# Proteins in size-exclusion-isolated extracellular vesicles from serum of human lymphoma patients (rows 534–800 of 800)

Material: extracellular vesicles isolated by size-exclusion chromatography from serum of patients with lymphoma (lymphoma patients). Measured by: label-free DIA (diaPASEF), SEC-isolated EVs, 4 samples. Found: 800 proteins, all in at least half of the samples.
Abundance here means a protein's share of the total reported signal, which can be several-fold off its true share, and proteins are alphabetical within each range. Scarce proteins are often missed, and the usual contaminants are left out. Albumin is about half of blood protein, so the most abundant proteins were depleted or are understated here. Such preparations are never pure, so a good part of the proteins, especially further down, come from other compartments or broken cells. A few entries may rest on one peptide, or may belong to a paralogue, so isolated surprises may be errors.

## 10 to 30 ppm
symbol	protein	usual_location
ACAN	Aggrecan core protein	secreted and extracellular space
ACTC1/ACTA1	Actin, alpha cardiac muscle 1	cytoplasm and cytoskeleton
ACTN1	Alpha-actinin-1	cytoplasm and cytoskeleton
ADIPOQ	Adiponectin	secreted
AHCY	Adenosylhomocysteinase	cytoplasm and melanosome
ALAD	Delta-aminolevulinic acid dehydratase	cytoplasm and cytosol
ALDH9A1	4-trimethylaminobutyraldehyde dehydrogenase	cytoplasm and cytosol
ALDOB	Fructose-bisphosphate aldolase B	cytoplasm and cytosol
ALOXE3	Hydroperoxide isomerase ALOXE3	cytoplasm
AMY2A/AMY1B/AMY1C/…	Pancreatic alpha-amylase	secreted and extracellular space
ANTXR1	Anthrax toxin receptor 1	cell membrane and cell projection
ANTXR2	Anthrax toxin receptor 2	cell membrane and endoplasmic reticulum
ANXA3	Annexin A3	
ANXA4	Annexin A4	zymogen granule membrane
ANXA7	Annexin A7	
AOC3	Amine oxidase [copper-containing] 3	cell membrane
ARPC2	Actin-related protein 2/3 complex subunit 2	cytoplasm and cytoskeleton
ARPC3	Actin-related protein 2/3 complex subunit 3	cytoplasm and cytoskeleton
ATP5F1B	ATP synthase F(1) complex subunit beta, mitochondrial	mitochondrion
B2M	Beta-2-microglobulin	secreted and cell surface
BASP1	Brain acid soluble protein 1	cell membrane and cell projection
BLTP2	Bridge-like lipid transfer protein family member 2	cell membrane and endoplasmic reticulum
BPIFB1	BPI fold-containing family B member 1	secreted
C1QTNF3	Complement C1q tumor necrosis factor-related protein 3	secreted
CA11	Carbonic anhydrase-related protein 11	secreted
CALM1/CALM2/CALM3	Calmodulin-1	cytoplasm and cytoskeleton
CAPN1	Calpain-1 catalytic subunit	cytoplasm and cell membrane
CAPZA2	F-actin-capping protein subunit alpha-2	
CAPZB	F-actin-capping protein subunit beta	cytoplasm and cytoskeleton
CCL5	C-C motif chemokine 5	secreted
CD109	CD109 antigen	cell membrane
CD37	Leukocyte antigen CD37	cell membrane
CD55	Complement decay-accelerating factor	cell membrane and secreted
CD59	CD59 glycoprotein	cell membrane and secreted
CD93	Complement component C1q receptor	cell membrane
CDC42	Cell division control protein 42 homolog	cell membrane and cytoplasm
CDHR2	Cadherin-related family member 2	apical cell membrane and cell projection
CEMIP	Cell migration-inducing and hyaluronan-binding protein	nucleus and cytoplasm
CETP	Cholesteryl ester transfer protein	secreted
CFD	Complement factor D	secreted
CLIC1	Chloride intracellular channel protein 1	nucleus and cytoplasm
CLTCL1	Clathrin heavy chain 2	cytoplasmic vesicle membrane and membrane
CNTN1	Contactin-1	cell membrane
CNTN3	Contactin-3	cell membrane
COL1A2	Collagen alpha-2(I) chain	secreted and extracellular space
COPB2	Coatomer subunit beta'	cytoplasm and cytosol
CORO1A	Coronin-1A	cytoplasm and cytoskeleton
CORO1C	Coronin-1C	cell membrane and cell projection
CPNE3/CPNE6/CPNE8/…	Copine-3	nucleus and cytoplasm
CPQ	Carboxypeptidase Q	endoplasmic reticulum and Golgi
CR2	Complement receptor type 2	cell membrane
CRISP3	Cysteine-rich secretory protein 3	secreted
CSPG4	Chondroitin sulfate proteoglycan 4	cell membrane and apical cell membrane
CST6	Cystatin-M	secreted
CSTB	Cystatin-B	cytoplasm and nucleus
CTSA	Lysosomal protective protein	lysosome
CTSH	Pro-cathepsin H	lysosome
CTSW	Cathepsin W	endoplasmic reticulum
DMKN	Dermokine	secreted
DPEP2	Dipeptidase 2	membrane
DPP4	Dipeptidyl peptidase 4	secreted and cell membrane
EEF1A1/EEF1A1P5	Elongation factor 1-alpha 1	cytoplasm and nucleus
EEF1G	Elongation factor 1-gamma	
EIF5A/EIF5AL1/EIF5A2	Eukaryotic translation initiation factor 5A-1	cytoplasm and nucleus
EIF6	Eukaryotic translation initiation factor 6	cytoplasm and nucleus
EPPK1	Epiplakin	cytoplasm and cytoskeleton
EVPL	Envoplakin	cell junction and desmosome
F7	Coagulation factor VII	secreted
FASN	Fatty acid synthase	cytoplasm and melanosome
FBLN2	Fibulin-2	secreted and extracellular space
FCGR3B	Low affinity immunoglobulin gamma Fc region receptor III-B	cell membrane and secreted
FCMR	Immunoglobulin mu Fc receptor	cell membrane and early endosome membrane
FCN1	Ficolin-1	secreted and cell membrane
FGFBP2	Fibroblast growth factor-binding protein 2	secreted and extracellular space
FGL2	Fibroleukin	secreted
GANAB	Neutral alpha-glucosidase AB	endoplasmic reticulum and Golgi
GGCT	Gamma-glutamylcyclotransferase	
GGH	Gamma-glutamyl hydrolase	secreted and extracellular space
GLIPR2	Golgi-associated plant pathogenesis-related protein 1	Golgi
GLRX	Glutaredoxin-1	cytoplasm
GNPTG	N-acetylglucosamine-1-phosphotransferase subunit gamma	secreted and Golgi
GP5	Platelet glycoprotein V	membrane
GPI	Glucose-6-phosphate isomerase	cytoplasm and secreted
GYPA	Glycophorin-A	cell membrane
H1-4/H1-3/H1-2	Histone H1.4	nucleus and chromosome
H2AZ1/H2AZ2	Histone H2A.Z	nucleus and chromosome
HAL	Histidine ammonia-lyase	
HARS1/HARS2	Histidine--tRNA ligase, cytoplasmic	cytoplasm
HBG1	Hemoglobin subunit gamma-1	
HFM1	Probable ATP-dependent DNA helicase HFM1	
HLA-B	HLA class I histocompatibility antigen, B alpha chain	cell membrane and endoplasmic reticulum
HMCN2	Hemicentin-2	secreted and extracellular space
HMGB1/HMGB2	High mobility group protein B1	nucleus and chromosome
HNRNPK	Heterogeneous nuclear ribonucleoprotein K	cytoplasm and nucleus
HPSE	Heparanase	lysosome and secreted
HYOU1	Hypoxia up-regulated protein 1	endoplasmic reticulum
ICAM1	Intercellular adhesion molecule 1	membrane
ICAM2	Intercellular adhesion molecule 2	membrane and cell projection
ICAM3	Intercellular adhesion molecule 3	membrane
IDE	Insulin-degrading enzyme	cytoplasm and cytosol
IGF1	Insulin-like growth factor 1	secreted
IGHE	Immunoglobulin heavy constant epsilon	secreted and cell membrane
IGHV2-70	Immunoglobulin heavy variable 2-70	secreted and cell membrane
IGHV3-74	Immunoglobulin heavy variable 3-74	secreted and cell membrane
IGHV4-61/IGHV4-59	Immunoglobulin heavy variable 4-61	secreted and cell membrane
IGLV3-27	Immunoglobulin lambda variable 3-27	secreted and cell membrane
IGLV5-52	Immunoglobulin lambda variable 5-52	secreted and cell membrane
IL36G	Interleukin-36 gamma	cytoplasm and secreted
INHBE	Inhibin beta E chain	secreted
ITGA6	Integrin alpha-6	cell membrane
ITGB2	Integrin beta-2	cell membrane and membrane raft
KBTBD13	Kelch repeat and BTB domain-containing protein 13	cytoplasm
KCTD12	BTB/POZ domain-containing protein KCTD12	presynaptic cell membrane and postsynaptic cell membrane
LAMB2	Laminin subunit beta-2	secreted and extracellular space
LDHA	L-lactate dehydrogenase A chain	cytoplasm
LGALS3	Galectin-3	cytoplasm and nucleus
LIPC	Hepatic triacylglycerol lipase	secreted
LMNA	Prelamin-A/C	nucleus and nucleoplasm
LY6D	Lymphocyte antigen 6D	cell membrane
LYPLA1	Acyl-protein thioesterase 1	cytoplasm and cell membrane
LYVE1	Lymphatic vessel endothelial hyaluronic acid receptor 1	cell membrane
MADCAM1	Mucosal addressin cell adhesion molecule 1	membrane
MAL2	Protein MAL2	cell membrane and apical cell membrane
MAN2A1	Alpha-mannosidase 2	Golgi
MDH2	Malate dehydrogenase, mitochondrial	mitochondrion
MEGF9	Multiple epidermal growth factor-like domains protein 9	membrane
MENT	Protein MENT	secreted
MFGE8	Lactadherin	membrane and secreted
MIF	Macrophage migration inhibitory factor	secreted and cytoplasm
MINPP1	Multiple inositol polyphosphate phosphatase 1	endoplasmic reticulum and secreted
MME	Neprilysin	cell membrane
MRC1	Macrophage mannose receptor 1	endosome membrane and cell membrane
MTHFD1	C-1-tetrahydrofolate synthase, cytoplasmic	cytoplasm
MTTP	Microsomal triglyceride transfer protein large subunit	endoplasmic reticulum and Golgi
MYH9	Myosin-9	cytoplasm and cytoskeleton
MYL12B/MYL12A	Myosin regulatory light chain 12B	
MYL6	Myosin light polypeptide 6	
NAGK	N-acetyl-D-glucosamine kinase	
NAGLU	Alpha-N-acetylglucosaminidase	lysosome
NEO1	Neogenin	cell membrane
NME3	Nucleoside diphosphate kinase 3	mitochondrion and cytoplasm
NOTCH1	Neurogenic locus notch homolog protein 1	cell membrane and late endosome membrane
NRCAM	Neuronal cell adhesion molecule	cell membrane and cell projection
NUCB1	Nucleobindin-1	Golgi and cytoplasm
NUDT5	ADP-sugar pyrophosphatase	nucleus
OLFM4	Olfactomedin-4	secreted and extracellular space
P4HB	Protein disulfide-isomerase	endoplasmic reticulum and melanosome
PARVB	Beta-parvin	cell junction and focal adhesion
PDCD6IP	Programmed cell death 6-interacting protein	cytoplasm and cytosol
PEPD	Xaa-Pro dipeptidase	
PFKL	ATP-dependent 6-phosphofructokinase, liver type	cytoplasm
PGAM1	Phosphoglycerate mutase 1	
PLBD1	Phospholipase B-like 1	lysosome
PLEC	Plectin	cytoplasm and cytoskeleton
PLEK	Pleckstrin	
PLP2	Proteolipid protein 2	membrane
PPBP	Platelet basic protein	secreted
PPIA	Peptidyl-prolyl cis-trans isomerase A	cytoplasm and secreted
PPIB	Peptidyl-prolyl cis-trans isomerase B	virion and endoplasmic reticulum
PPL	Periplakin	cell junction and desmosome
PROC	Vitamin K-dependent protein C	secreted and Golgi
PRR4	Proline-rich protein 4	secreted
PRTN3	Myeloblastin	cytoplasmic granule and secreted
PSAPL1	Proactivator polypeptide-like 1	secreted
PSMA1	Proteasome subunit alpha type-1	cytoplasm and nucleus
PSMA2	Proteasome subunit alpha type-2	cytoplasm and nucleus
PSMB4	Proteasome subunit beta type-4	cytoplasm and nucleus
PSMB5	Proteasome subunit beta type-5	cytoplasm and nucleus
PXDN	Peroxidasin homolog	secreted and extracellular space
RAB27B	Ras-related protein Rab-27B	membrane and late endosome
RAC2	Ras-related C3 botulinum toxin substrate 2	cytoplasm
RNASE7	Ribonuclease 7	secreted
S100A14	Protein S100-A14	cytoplasm
S100A16	Protein S100-A16	nucleus and nucleolus
SDR9C7	Short-chain dehydrogenase/reductase family 9C member 7	cytoplasm
SELP	P-selectin	cell membrane
SELPLG	P-selectin glycoprotein ligand 1	membrane
SERPINA11	Serpin A11	secreted
SERPINA12	Serpin A12	secreted
SERPINB5	Serpin B5	secreted and extracellular space
SERPINB7	Serpin B7	cytoplasm
SFN	14-3-3 protein sigma	cytoplasm and nucleus
SFTPA2/SFTPA1	Pulmonary surfactant-associated protein A2	secreted and extracellular space
SFTPB	Pulmonary surfactant-associated protein B	secreted and extracellular space
SFTPD	Pulmonary surfactant-associated protein D	secreted and extracellular space
SLC2A1	Solute carrier family 2, facilitated glucose transporter member 1	cell membrane and melanosome
SLC3A2	Amino acid transporter heavy chain SLC3A2	apical cell membrane and cell membrane
SLURP2	Secreted Ly-6/uPAR domain-containing protein 2	secreted
SOD1	Superoxide dismutase [Cu-Zn]	cytoplasm and nucleus
SOD3	Extracellular superoxide dismutase [Cu-Zn]	secreted and extracellular space
SPARC	SPARC	secreted and extracellular space
SPN	Leukosialin	membrane and cell projection
SPTAN1	Spectrin alpha chain, non-erythrocytic 1	cytoplasm and cytoskeleton
ST3GAL6	Type 2 lactosamine alpha-2,3-sialyltransferase	Golgi
STAB1	Stabilin-1	membrane
TAGLN2	Transgelin-2	
TMED10	Transmembrane emp24 domain-containing protein 10	endoplasmic reticulum and Golgi
TMEM109	Voltage-gated monoatomic cation channel TMEM109	nucleus and endoplasmic reticulum
TOLLIP	Toll-interacting protein	cytoplasm and endosome
TOMM34	Mitochondrial import receptor subunit TOM34	cytoplasm and mitochondrion
TPI1	Triosephosphate isomerase	cytoplasm
TPM3	Tropomyosin alpha-3 chain	cytoplasm and cytoskeleton
TYMP	Thymidine phosphorylase	
UGP2	UTP--glucose-1-phosphate uridylyltransferase	cytoplasm
VDAC1	Non-selective voltage-gated ion channel VDAC1	mitochondrion and cell membrane
VDAC2	Non-selective voltage-gated ion channel VDAC2	mitochondrion and membrane
YOD1	Ubiquitin thioesterase OTU1	cytoplasm
YWHAG	14-3-3 protein gamma	cytoplasm and cytosol
ZG16B	Pancreatic adenocarcinoma up-regulated factor	secreted and cytoplasm
ZYX	Zyxin	cytoplasm and cytoskeleton

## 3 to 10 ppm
symbol	protein	usual_location
ACAT2	Acetyl-CoA acetyltransferase, cytosolic	cytoplasm and cytosol
ALCAM	CD166 antigen	cell membrane and cell projection
ARPC1B	Actin-related protein 2/3 complex subunit 1B	cytoplasm and cytoskeleton
ATP6V0D1	V-type proton ATPase subunit d 1	membrane and lysosome
B4GALT1	Beta-1,4-galactosyltransferase 1	Golgi and cell membrane
CCDC126	Coiled-coil domain-containing protein 126	secreted
CYFIP1	Cytoplasmic FMR1-interacting protein 1	cytoplasm and perinuclear region
DSC2	Desmocollin-2	cell membrane and cell junction
DUSP14	Dual specificity protein phosphatase 14	
FAM151A	Protein FAM151A	membrane
GLUL	Glutamine synthetase	cytoplasm and cytosol
GOT1	Aspartate aminotransferase, cytoplasmic	cytoplasm
GRN	Progranulin	secreted and lysosome
H2AC21	Histone H2A type 2-B	nucleus and chromosome
HSPA2	Heat shock-related 70 kDa protein 2	cytoplasm and cytoskeleton
HSPA9	Stress-70 protein, mitochondrial	mitochondrion and nucleus
HSPD1	60 kDa heat shock protein, mitochondrial	mitochondrion
HTRA1	Serine protease HTRA1	cell membrane and secreted
IFITM1/IFITM3/IFITM2	Interferon-induced transmembrane protein 1	cell membrane and lysosome
IGLV10-54	Immunoglobulin lambda variable 10-54	secreted and cell membrane
IGLV5-48	Probable non-functional immunoglobulin lambda variable 5-48	secreted and cell membrane
INHBC	Inhibin beta C chain	secreted
KLK10	Kallikrein-10	secreted
KRT18	Keratin, type I cytoskeletal 18	nucleus and cytoplasm
MAN1A1	Mannosyl-oligosaccharide 1,2-alpha-mannosidase IA	Golgi
MUC16	Mucin-16	cell membrane and secreted
MUC5B	Mucin-5B	secreted
NIF3L1	NIF3-like protein 1	cytoplasm and nucleus
NME2	Nucleoside diphosphate kinase B	cytoplasm and cell projection
NOTCH4	Neurogenic locus notch homolog protein 4	cell membrane and nucleus
NUTF2	Nuclear transport factor 2	cytoplasm and cytosol
OLFM2	Noelin-2	secreted and synapse
PDLIM1	PDZ and LIM domain protein 1	cytoplasm and cytoskeleton
PRDX3	Thioredoxin-dependent peroxide reductase, mitochondrial	mitochondrion and cytoplasm
PSAP	Prosaposin	lysosome and secreted
RPS16	Small ribosomal subunit protein uS9	cytoplasm and nucleus
RPS2	Small ribosomal subunit protein uS5	cytoplasm and nucleus
RPS3	Small ribosomal subunit protein uS3	cytoplasm and nucleus
RPS7	Small ribosomal subunit protein eS7	cytoplasm and cytoskeleton
SELENBP1	Methanethiol oxidase	nucleus and cytoplasm
SERPINB2	Plasminogen activator inhibitor 2	cytoplasm and secreted
STXBP3	Syntaxin-binding protein 3	cytoplasm and cytosol
TPM2	Tropomyosin beta chain	cytoplasm and cytoskeleton
TREX2	Three prime repair exonuclease 2	nucleus
TXNDC5	Thioredoxin domain-containing protein 5	endoplasmic reticulum
VCP	Transitional endoplasmic reticulum ATPase	cytoplasm and cytosol
VIM	Vimentin	cytoplasm and cytoskeleton

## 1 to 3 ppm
gene	protein_name	usual_location
FLNB	Filamin-B	cytoplasm and cell cortex
H2AC11/H2AC7/H2AC20/…	Histone H2A type 1	nucleus and chromosome
HAMP	Hepcidin	secreted
PHGDH	D-3-phosphoglycerate dehydrogenase	
PTPRB	Receptor-type tyrosine-protein phosphatase beta	membrane
RNH1	Ribonuclease inhibitor	cytoplasm and nucleus
RPN1	Dolichyl-diphosphooligosaccharide--protein glycosyltransferase subunit 1	endoplasmic reticulum and melanosome
S100A10	Protein S100-A10	
SNRPB/SNRPN	Small nuclear ribonucleoprotein-associated proteins B and B'	cytoplasm and cytosol

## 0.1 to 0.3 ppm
gene_name	protein_name	usual_location
CRNN	Cornulin	cytoplasm